# Danio rerio nop2 (28S rRNA (Cytosine(4447)-C(5))-methyltransferase) [A0A8M1P6F7]

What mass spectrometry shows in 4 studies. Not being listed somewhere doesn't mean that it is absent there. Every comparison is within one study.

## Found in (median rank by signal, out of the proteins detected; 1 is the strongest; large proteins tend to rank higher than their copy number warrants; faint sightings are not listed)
  PAC2 cells; no. 1200 of 6400 (1 study)
  liver; no. 1600 of 5200 (1 study)
  larval trunk; no. 2500 of 5700 (1 study)

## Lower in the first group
  day 28 (late stationary phase) vs day 4 (early exponential phase) — zebrafish PAC2 embryonic cell line cultured cells — 2.2x (n=3)
  day 18 (early stationary phase) vs day 7 (mid-exponential phase) — zebrafish PAC2 embryonic cell line cultured cells — 2.1x (n=3)

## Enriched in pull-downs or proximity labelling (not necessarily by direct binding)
  AHA-labeled (4 mM, 48 h) vs unlabeled control — BONCAT (DBCO-agarose click) pull-downs from whole zebrafish larvae — 5.7x (n=3)